# ATP-dependent Clp protease proteolytic subunit (VIT_14s0060g02160) in Vitis vinifera

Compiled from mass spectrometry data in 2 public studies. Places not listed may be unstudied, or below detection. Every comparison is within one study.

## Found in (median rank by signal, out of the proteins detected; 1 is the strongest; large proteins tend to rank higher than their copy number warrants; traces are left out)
young leaf [rank 620 of 2400 (1 study)]
young leaf (Vitis vinifera with Grapevine red blotch virus) [rank 640 of 2400 (1 study)]
leaf (Vitis vinifera with Grapevine red blotch virus) [rank 1100 of 3000 (1 study)]
leaf [rank 1100 of 2900 (1 study)]
leaf petiole (Vitis vinifera with Grapevine red blotch virus) [rank 2000 of 4000 (1 study)]
leaf petiole [rank 2100 of 3900 (1 study)]

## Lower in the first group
berry mesocarp of Niagara Rosada grapevine; post-veraison vs pre-veraison: 2.7-fold (n=3)
berry mesocarp of Niagara Rosada grapevine; post-veraison vs veraison: 2-fold (n=3)